# Sus scrofa TRMT61A (tRNA (adenine(58)-N(1))-methyltransferase catalytic subunit TRMT61A) [A0A287BGP5]

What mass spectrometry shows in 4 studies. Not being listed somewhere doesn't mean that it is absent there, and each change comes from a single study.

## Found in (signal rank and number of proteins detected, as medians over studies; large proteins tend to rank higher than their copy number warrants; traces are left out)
IPEC-J2 cells (Sus scrofa with Salmonella enterica) | no. 1100 of 2100 (1 study)
IPEC-J2 cells | no. 1300 of 2000 (1 study)
pancreas | no. 3900 of 6500 (2 studies, 3800 to 3900)
pancreatic ductal organoids | no. 4700 of 8300 (1 study)